**CHLRE_14g620300v5 (anthranilate synthase) in Chlamydomonas reinhardtii**

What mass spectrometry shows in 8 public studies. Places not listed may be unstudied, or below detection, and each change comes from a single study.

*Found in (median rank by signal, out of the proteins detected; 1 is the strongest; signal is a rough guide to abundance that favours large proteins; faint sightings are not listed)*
* cultured cells — no. 1500 of 3400 (7 studies, 620 to 3800)

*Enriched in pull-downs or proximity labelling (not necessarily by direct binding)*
* anti-HA pull-downs of plastid ribosomes (uL5c-HA) from Chlamydomonas reinhardtii CC-1690 cells vs anti-HA pull-downs from Chlamydomonas reinhardtii CC-1690 cells without HA-tagged protein; uL5c-HA pull-down vs untagged control, both at 25 °C: quantified only in L5-HA 25C (n=3)
* anti-HA pull-downs of plastid ribosomes (uL5c-HA) from Chlamydomonas reinhardtii CC-1690 cells vs anti-HA pull-downs from Chlamydomonas reinhardtii CC-1690 cells without HA-tagged protein; uL5c-HA pull-down vs untagged control, both after 180 min at 40 °C: quantified only in L5-HA 180 min heat (n=3)